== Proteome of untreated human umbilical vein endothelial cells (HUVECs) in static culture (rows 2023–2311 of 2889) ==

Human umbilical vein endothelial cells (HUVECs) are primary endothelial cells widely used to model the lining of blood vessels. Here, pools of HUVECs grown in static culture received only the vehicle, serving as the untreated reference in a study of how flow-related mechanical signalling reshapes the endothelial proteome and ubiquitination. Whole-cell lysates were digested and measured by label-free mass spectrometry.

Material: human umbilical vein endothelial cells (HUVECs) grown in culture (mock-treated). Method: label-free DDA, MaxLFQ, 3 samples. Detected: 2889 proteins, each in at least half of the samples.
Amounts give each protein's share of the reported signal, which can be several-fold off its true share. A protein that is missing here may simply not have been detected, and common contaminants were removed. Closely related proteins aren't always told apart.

gene,name,share (ppm)
GALNT2,Polypeptide N-acetylgalactosaminyltransferase 2,29
JMJD6,Bifunctional arginine demethylase and lysyl-hydroxylase JMJD6,29
NUDCD2,NudC domain-containing protein 2,29
RBM17,Splicing factor 45,29
AAMP,Angio-associated migratory cell protein,29
IGBP1,Immunoglobulin-binding protein 1,29
DHX36,ATP-dependent DNA/RNA helicase DHX36,29
CSK,Tyrosine-protein kinase CSK,29
ANKRD17,Ankyrin repeat domain-containing protein 17,28
STK3,Serine/threonine-protein kinase 3,28
AFG3L2,Mitochondrial inner membrane m-AAA protease component AFG3L2,28
MAP3K20,Mitogen-activated protein kinase kinase kinase 20,28
DUSP3,Dual specificity protein phosphatase 3,28
NDUFA7,NADH dehydrogenase [ubiquinone] 1 alpha subcomplex subunit 7,28
LSM12,Protein LSM12,28
CCDC50,Coiled-coil domain-containing protein 50,28
RPTOR,Regulatory-associated protein of mTOR,28
PRPF6,Pre-mRNA-processing factor 6,28
PPP2R1B,Serine/threonine-protein phosphatase 2A 65 kDa regulatory subunit A beta isoform,28
MRPL41,Large ribosomal subunit protein mL41,28
MRPS5,Small ribosomal subunit protein uS5m,28
COASY,Bifunctional coenzyme A synthase,28
NOP10,H/ACA ribonucleoprotein complex subunit 3,28
OSTF1,Osteoclast-stimulating factor 1,28
TOR1AIP1,Torsin-1A-interacting protein 1,28
C12orf57,Protein C10,28
CDK5,Cyclin-dependent kinase 5,28
PAFAH1B3,Platelet-activating factor acetylhydrolase IB subunit alpha1,27
NMD3,60S ribosomal export protein NMD3,27
CTSL,Procathepsin L,27
ZNF207,BUB3-interacting and GLEBS motif-containing protein ZNF207,27
STX4,Syntaxin-4,27
SRP19,Signal recognition particle 19 kDa protein,27
MRPL45,Large ribosomal subunit protein mL45,27
FGF2,Fibroblast growth factor 2,27
SMARCC1,SWI/SNF complex subunit SMARCC1,27
YES1,Tyrosine-protein kinase Yes,27
NEDD8-MDP1,Magnesium-dependent phosphatase 1,27
UBE2G1,Ubiquitin-conjugating enzyme E2 G1,27
UBE2L6,Ubiquitin/ISG15-conjugating enzyme E2 L6,27
PDE12,"2',5'-phosphodiesterase 12",27
NDUFS7,"NADH dehydrogenase [ubiquinone] iron-sulfur protein 7, mitochondrial",27
RAB23,Ras-related protein Rab-23,27
PTK2,Focal adhesion kinase 1,27
WASHC5,WASH complex subunit 5,27
FIP1L1,Pre-mRNA 3'-end-processing factor FIP1,27
LAMB2,Laminin subunit beta-2,27
CEP170,Centrosomal protein of 170 kDa,27
PTCD3,Small ribosomal subunit protein mS39,27
HMGCL,"Hydroxymethylglutaryl-CoA lyase, mitochondrial",27
ZMYND8,MYND-type zinc finger-containing chromatin reader ZMYND8,27
SNRPE,Small nuclear ribonucleoprotein E,27
HERC4,Probable E3 ubiquitin-protein ligase HERC4,27
PRKAG1,5'-AMP-activated protein kinase subunit gamma-1,27
PRMT3,Protein arginine N-methyltransferase 3,26
COA4,"Cytochrome c oxidase assembly factor 4 homolog, mitochondrial",26
TMX3,Protein disulfide-isomerase TMX3,26
POLR2B,DNA-directed RNA polymerase II subunit RPB2,26
RP2,Protein XRP2,26
PLPBP,Pyridoxal phosphate homeostasis protein,26
PPP1R2/PPP1R2B,Protein phosphatase inhibitor 2,26
SARS2,"Serine--tRNA ligase, mitochondrial",26
MRPL46,Large ribosomal subunit protein mL46,26
SLC39A7,Zinc transporter SLC39A7,26
MRI1,Methylthioribose-1-phosphate isomerase,26
SETD7,Histone-lysine N-methyltransferase SETD7,26
DAB2,Disabled homolog 2,26
CD47,Leukocyte surface antigen CD47,26
C11orf68,UPF0696 protein C11orf68,26
MYEF2,Myelin expression factor 2,26
PEX19,Peroxisomal biogenesis factor 19,26
DDX24,ATP-dependent RNA helicase DDX24,26
GNAI3,Guanine nucleotide-binding protein G(i) subunit alpha-3,26
FAF1,FAS-associated factor 1,26
FADS1,Acyl-CoA (8-3)-desaturase,26
SMARCE1,SWI/SNF-related matrix-associated actin-dependent regulator of chromatin subfamily E member 1,26
NOP14,Nucleolar protein 14,26
FAHD1,"Oxaloacetate tautomerase FAHD1, mitochondrial",26
PPAN,Suppressor of SWI4 1 homolog,26
TERF2IP,Telomeric repeat-binding factor 2-interacting protein 1,26
NDRG1,Protein NDRG1,26
PRKRA,Interferon-inducible double-stranded RNA-dependent protein kinase activator A,26
GET4,Golgi to ER traffic protein 4 homolog,25
FAHD2A/FAHD2B,"Oxaloacetate tautomerase FAHD2A, mitochondrial",25
RPP30,Ribonuclease P protein subunit p30,25
NDUFA2,NADH dehydrogenase [ubiquinone] 1 alpha subcomplex subunit 2,25
STAM,Signal transducing adapter molecule 1,25
PCK2,"Phosphoenolpyruvate carboxykinase [GTP], mitochondrial",25
MGST3,"Glutathione S-transferase 3, mitochondrial",25
TRAPPC6B,Trafficking protein particle complex subunit 6B,25
NDUFS5,NADH dehydrogenase [ubiquinone] iron-sulfur protein 5,25
CD63,CD63 antigen,25
UBTF,Nucleolar transcription factor 1,25
NDUFB4,NADH dehydrogenase [ubiquinone] 1 beta subcomplex subunit 4,25
MRPS34,Small ribosomal subunit protein mS34,25
ARL2BP,ADP-ribosylation factor-like protein 2-binding protein,25
PKN2,Serine/threonine-protein kinase N2,25
PSMB9,Proteasome subunit beta type-9,25
DERA,Deoxyribose-phosphate aldolase,25
PUS1,Pseudouridylate synthase 1 homolog,25
MVD,Diphosphomevalonate decarboxylase,25
MAP1S,Microtubule-associated protein 1S,25
ABHD11,sn-1-specific diacylglycerol lipase ABHD11,25
LRP1,Prolow-density lipoprotein receptor-related protein 1,25
EIF2B3,Translation initiation factor eIF2B subunit gamma,25
TRIR,Telomerase RNA component interacting RNase,25
SRPK2,SRSF protein kinase 2,25
BMS1,Ribosome biogenesis protein BMS1 homolog,25
ITGB5,Integrin beta-5,25
PSMG1,Proteasome assembly chaperone 1,25
MRPL2,Large ribosomal subunit protein uL2m,25
MRPS16,Small ribosomal subunit protein bS16m,25
SWAP70,Switch-associated protein 70,25
UBE2E1/UBE2E2/UBE2E3,Ubiquitin-conjugating enzyme E2 E1,24
RNF213,E3 ubiquitin-protein ligase RNF213,24
GOLGA2,Golgin subfamily A member 2,24
RBX1,E3 ubiquitin-protein ligase RBX1,24
ISCU,Iron-sulfur cluster assembly enzyme ISCU,24
CCDC6,Coiled-coil domain-containing protein 6,24
HNRNPLL,Heterogeneous nuclear ribonucleoprotein L-like,24
HSPA14,Heat shock 70 kDa protein 14,24
DPF2,Zinc finger protein ubi-d4,24
PRAF2,PRA1 family protein 2,24
SPART,Spartin,24
RAB18,Ras-related protein Rab-18,24
ME3,"NADP-dependent malic enzyme, mitochondrial",24
GLUL,Glutamine synthetase,24
LRRC40,Leucine-rich repeat-containing protein 40,24
DIAPH2,Protein diaphanous homolog 2,24
CLIP2,CAP-Gly domain-containing linker protein 2,24
PRPSAP1,Phosphoribosyl pyrophosphate synthase-associated protein 1,24
EIF2B2,Translation initiation factor eIF2B subunit beta,24
TBC1D5,TBC1 domain family member 5,24
PQBP1,Polyglutamine-binding protein 1,24
MRPS18B,Small ribosomal subunit protein mS40,24
COX6C,Cytochrome c oxidase subunit 6C,24
NELFE,Negative elongation factor E,24
ABCF3,ATP-binding cassette sub-family F member 3,24
PWP2,Periodic tryptophan protein 2 homolog,24
KIF2A,Kinesin-like protein KIF2A,24
PPM1F,Protein phosphatase 1F,24
HPF1,Histone PARylation factor 1,24
ETHE1,"Persulfide dioxygenase ETHE1, mitochondrial",24
SCAF4,SR-related and CTD-associated factor 4,24
NT5DC2,5'-nucleotidase domain-containing protein 2,23
SLC4A7,Sodium bicarbonate cotransporter 3,23
GULP1,PTB domain-containing engulfment adapter protein 1,23
LGALS3BP,Galectin-3-binding protein,23
ACOX1,Peroxisomal acyl-coenzyme A oxidase 1,23
CPSF3,Cleavage and polyadenylation specificity factor subunit 3,23
MRPS30,Large ribosomal subunit protein mL65,23
UBA5,Ubiquitin-like modifier-activating enzyme 5,23
BIRC6,Dual E2 ubiquitin-conjugating enzyme/E3 ubiquitin-protein ligase BIRC6,23
LANCL1,Glutathione S-transferase LANCL1,23
SNX12,Sorting nexin-12,23
UTP20,Small subunit processome component 20 homolog,23
NIPSNAP1,Protein NipSnap homolog 1,23
DDX56,Probable ATP-dependent RNA helicase DDX56,23
SCYL1,N-terminal kinase-like protein,23
RBM7,RNA-binding protein 7,23
FRYL,Protein furry homolog-like,23
PPP1R18,Phostensin,23
CDC73,Parafibromin,23
TM9SF4,Transmembrane 9 superfamily member 4,23
CKS1B,Cyclin-dependent kinases regulatory subunit 1,23
TBCD,Tubulin-specific chaperone D,23
NEK7/NEK6,Serine/threonine-protein kinase Nek7,23
EXOSC7,Exosome complex component RRP42,23
DNAAF5,Dynein axonemal assembly factor 5,22
POLR2L,"DNA-directed RNA polymerases I, II, and III subunit RPABC5",22
ATP6V1H,V-type proton ATPase subunit H,22
DCAF13,DDB1- and CUL4-associated factor 13,22
PDIA5,Protein disulfide-isomerase A5,22
COPG2,Coatomer subunit gamma-2,22
GOLPH3,Golgi phosphoprotein 3,22
NTPCR,Cancer-related nucleoside-triphosphatase,22
MRPL15,Large ribosomal subunit protein uL15m,22
RBM10,RNA-binding protein 10,22
PRIM2,DNA primase large subunit,22
EXOSC3,Exosome complex component RRP40,22
PKP2,Plakophilin-2,22
NDUFA6,NADH dehydrogenase [ubiquinone] 1 alpha subcomplex subunit 6,22
IFT25,Intraflagellar transport protein 25 homolog,22
NUDT16,U8 snoRNA-decapping enzyme,22
LPP,Lipoma-preferred partner,22
MRPS7,Small ribosomal subunit protein uS7m,22
LIN7C/LIN7A,Protein lin-7 homolog C,22
CASP1,Caspase-1,22
MRPS26,Small ribosomal subunit protein mS26,22
APPL1,DCC-interacting protein 13-alpha,22
RFC1,Replication factor C subunit 1,22
SAP30BP,SAP30-binding protein,22
NUFIP2,FMR1-interacting protein NUFIP2,22
EXOSC1,Exosome complex component CSL4,22
SEC16A,Protein transport protein Sec16A,22
AAAS,Aladin,22
RNMT,mRNA cap guanine-N(7) methyltransferase,21
HMGN5,High mobility group nucleosome-binding domain-containing protein 5,21
PAM16,Mitochondrial import inner membrane translocase subunit TIM16,21
ATXN2,Ataxin-2,21
MRPS6,Small ribosomal subunit protein bS6m,21
AP3S1,AP-3 complex subunit sigma-1,21
HLA-H,"Putative HLA class I histocompatibility antigen, alpha chain H",21
ORC3,Origin recognition complex subunit 3,21
RIPK1,Receptor-interacting serine/threonine-protein kinase 1,21
ARPC1A,Actin-related protein 2/3 complex subunit 1A,21
ARFGEF2/ARFGEF1,Brefeldin A-inhibited guanine nucleotide-exchange protein 2,21
PLCB3,"1-phosphatidylinositol 4,5-bisphosphate phosphodiesterase beta-3",21
WASHC2A/WASHC2C,WASH complex subunit 2A,21
MRPS17,Small ribosomal subunit protein uS17m,21
PPP4R2,Serine/threonine-protein phosphatase 4 regulatory subunit 2,21
SLC7A5,Large neutral amino acids transporter small subunit 1,21
YBX3,Y-box-binding protein 3,21
SPARC,SPARC,21
MRPS9,Small ribosomal subunit protein uS9m,21
RABGAP1,Rab GTPase-activating protein 1,21
FIG4,Polyphosphoinositide phosphatase,21
AATF,Protein AATF,21
GNA13,Guanine nucleotide-binding protein subunit alpha-13,21
MYLK,"Myosin light chain kinase, smooth muscle",21
TKFC,Triokinase/FMN cyclase,21
CAT,Catalase,21
SPIN1,Spindlin-1,21
ATAD1,Outer mitochondrial transmembrane helix translocase,21
PELP1,"Proline-, glutamic acid- and leucine-rich protein 1",21
EXOSC6,Exosome complex component MTR3,21
WDR46,WD repeat-containing protein 46,21
DOCK7,Dedicator of cytokinesis protein 7,21
GADD45GIP1,Large ribosomal subunit protein mL64,20
SNX9,Sorting nexin-9,20
TJP1,Tight junction protein 1,20
MRPL1,Large ribosomal subunit protein uL1m,20
CERT1,Ceramide transfer protein,20
EIF2B4,Translation initiation factor eIF2B subunit delta,20
GIPC1,PDZ domain-containing protein GIPC1,20
FADD,FAS-associated death domain protein,20
SEL1L,Protein sel-1 homolog 1,20
SMARCD2,SWI/SNF-related matrix-associated actin-dependent regulator of chromatin subfamily D member 2,20
SLC12A9,Solute carrier family 12 member 9,20
HSPA2,Heat shock-related 70 kDa protein 2,20
TRMT5,tRNA (guanine(37)-N(1))-methyltransferase,20
MRPL9,Large ribosomal subunit protein bL9m,20
SLC2A3/SLC2A14,"Solute carrier family 2, facilitated glucose transporter member 3",20
GPX8,Probable glutathione peroxidase 8,20
RTF2,Replication termination factor 2,20
PPIG,Peptidyl-prolyl cis-trans isomerase G,20
NELFA,Negative elongation factor A,20
OTULIN,Ubiquitin thioesterase otulin,20
MESD,LRP chaperone MESD,20
SNX1,Sorting nexin-1,20
PYM1,Partner of Y14 and mago,20
AFG2A,ATPase family gene 2 protein homolog A,20
NDUFB6,NADH dehydrogenase [ubiquinone] 1 beta subcomplex subunit 6,20
DLG1,Disks large homolog 1,20
YIPF4,Protein YIPF4,20
RGS10,Regulator of G-protein signaling 10,20
LMO7,LIM domain only protein 7,20
DNAJC2,DnaJ homolog subfamily C member 2,20
MRPL49,Large ribosomal subunit protein mL49,20
NUP35,Nucleoporin NUP35,20
SUGP2,SURP and G-patch domain-containing protein 2,20
PBRM1,Protein polybromo-1,20
CAB39,Calcium-binding protein 39,20
GTF3C5,General transcription factor 3C polypeptide 5,20
CMTR1,Cap-specific mRNA (nucleoside-2'-O-)-methyltransferase 1,20
GNL1,Guanine nucleotide-binding protein-like 1,20
SUMO3,Small ubiquitin-related modifier 3,20
CBFB,Core-binding factor subunit beta,20
ATL2,Atlastin-2,20
DCTN3,Dynactin subunit 3,19
FNDC3B,Fibronectin type III domain-containing protein 3B,19
PRKCI,Protein kinase C iota type,19
NHERF1,Na(+)/H(+) exchange regulatory cofactor NHE-RF1,19
GPN1,GPN-loop GTPase 1,19
ITPA,Inosine triphosphate pyrophosphatase,19
DDX10,Probable ATP-dependent RNA helicase DDX10,19
NIT1,Deaminated glutathione amidase,19
PPL,Periplakin,19
QRICH1,Transcriptional regulator QRICH1,19
LRRFIP2,Leucine-rich repeat flightless-interacting protein 2,19
ANKRD28,Serine/threonine-protein phosphatase 6 regulatory ankyrin repeat subunit A,19
CTNNB1,Catenin beta-1,19
WASHC4,WASH complex subunit 4,19
TM9SF2,Transmembrane 9 superfamily member 2,19
MRPS21,Small ribosomal subunit protein bS21m,19
RDH14,Retinol dehydrogenase 14,19
THOC2,THO complex subunit 2,19
FAM98B,Protein FAM98B,19
OSBPL9,Oxysterol-binding protein-related protein 9,19